Staphylococcus aureus Glycine betaine/carnitine/choline ABC transporter (opuCc)

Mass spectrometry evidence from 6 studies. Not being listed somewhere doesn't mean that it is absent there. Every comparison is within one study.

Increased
* Staphylococcus aureus USA300 JE2 transposon mutants grown overnight in Todd Hewitt broth; Stk1 (pknB) disruption vs control sdrE disruption: 2x (n=4)
* Staphylococcus aureus USA300 Lac (JE2) cells; 6 µM L15 (5 h) vs DMSO: 1.9x (n=4)
* cells of Staphylococcus aureus USA300 LAC grown in TSB; 6 h vs 3 h of growth: 2.8x (n=4)
* cells of Staphylococcus aureus USA300 LAC grown in TSB; 16 h vs 3 h of growth: 3x (n=4)
* secreted proteins from Staphylococcus aureus USA300 LAC cultures grown in TSB; 6 h vs 3 h of growth: 4.3x (n=4)
* secreted proteins from Staphylococcus aureus USA300 LAC cultures grown in TSB; 16 h vs 3 h of growth: 4.7x (n=4)
* Staphylococcus aureus USA300 JE2 cultures in BHI broth; cefazolin (16 µg/mL) vs untreated: 1.6x (n=3)
* Staphylococcus aureus JE2 (MRSA) cultures grown on agar; growth in milk vs growth on BHI: 4.3x (n=5)
* Staphylococcus aureus JE2 (MRSA) cultures grown on agar; growth in milk vs growth on bovine serum: 150x (n=5)

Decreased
* S. aureus Newman cultured in TSB; crizotinib (0.5x MIC, 2 h) vs untreated: 2.3x (n=3)
* Staphylococcus aureus JE2 (MRSA) cultures grown on agar; growth on bovine serum vs growth on BHI: 32x (n=5)